Schizosaccharomyces pombe pho88 – SRP-independent targeting protein 3 homolog

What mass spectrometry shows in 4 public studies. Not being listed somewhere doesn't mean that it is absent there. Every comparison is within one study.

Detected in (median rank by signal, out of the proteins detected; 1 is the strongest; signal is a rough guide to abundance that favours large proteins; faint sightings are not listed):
- cultured cells; rank 980 of 2400 (3 studies, 940 to 1200)

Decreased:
- phosphate-free medium for 8 h vs before starvation, in Schizosaccharomyces pombe whole-cell lysates: 1.4x
- phosphate-free medium for 12 h vs before starvation, in Schizosaccharomyces pombe whole-cell lysates: 1.6x
- phosphate-free medium for 24 h vs before starvation, in Schizosaccharomyces pombe whole-cell lysates: 1.7x